TAGLN2 Transgelin, Cavia porcellus

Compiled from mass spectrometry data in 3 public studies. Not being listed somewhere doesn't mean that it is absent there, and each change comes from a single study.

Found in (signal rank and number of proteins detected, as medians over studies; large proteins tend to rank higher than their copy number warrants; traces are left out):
• sclera	no. 500 of 6100 (1 study)
• choroid	no. 650 of 6700 (1 study)
• cochlea	no. 440 of 1300 (1 study)
• retina	no. 1800 of 6600 (1 study)

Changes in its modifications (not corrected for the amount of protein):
• S163 phosphorylation (XP_003466717.2): left ventricle free wall of guinea pig hearts | aortic constriction plus isoproterenol heart failure vs sham control | 2-fold higher (n=4)
• S163 phosphorylation (XP_003466717.2): left ventricle free wall of guinea pig hearts | SB p38 inhibitor treatment vs no inhibitor, both in aortic constriction plus isoproterenol heart failure | 2.4-fold lower (n=4)